# Bacteroides thetaiotaomicron BT_3562, DUF5689 domain-containing protein

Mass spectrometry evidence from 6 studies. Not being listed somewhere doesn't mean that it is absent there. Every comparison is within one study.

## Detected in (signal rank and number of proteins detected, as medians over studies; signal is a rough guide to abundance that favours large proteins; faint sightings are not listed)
  cultured cells; #190 of 1900 (4 studies, 140 to 220)
  cultured cells (Bacteroides thetaiotaomicron with Agathobacter rectalis); #220 of 2000 (1 study)

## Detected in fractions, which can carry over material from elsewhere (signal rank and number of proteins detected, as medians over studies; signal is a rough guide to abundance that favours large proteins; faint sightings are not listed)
  cultured cells, membranes; #18 of 3200 (1 study)
  cultured cells, outer membrane vesicles; #49 of 760 (1 study)

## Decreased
  outer membrane vesicles from cultures of Bacteroides thetaiotaomicron VPI-5482 | glucose-6-phosphate dehydrogenase (BT1221) deletion vs wild type | 1.7× (n=5)